# PF3D7_1408200, AP2 domain transcription factor AP2-G2, putative in Plasmodium falciparum

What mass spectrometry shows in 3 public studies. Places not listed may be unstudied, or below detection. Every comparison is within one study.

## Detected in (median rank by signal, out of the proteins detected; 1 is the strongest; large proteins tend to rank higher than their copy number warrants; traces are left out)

• gametocytes [no. 770 of 4300 (1 study)]
• cultured cells [no. 2000 of 3800 (2 studies, 1600 to 2500)]
• asexual blood stage (Plasmodium falciparum with Homo sapiens) [no. 3000 of 5900 (1 study)]

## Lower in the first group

• GD1 knockout vs wild type, day 5, in Plasmodium falciparum gametocytes in cultured human red blood cells: 1.5x (n=5)
• DPL deletion vs wild type, day 12, in Plasmodium falciparum IGP2 gametocytes in cultured human red blood cells: 1.5x (n=4)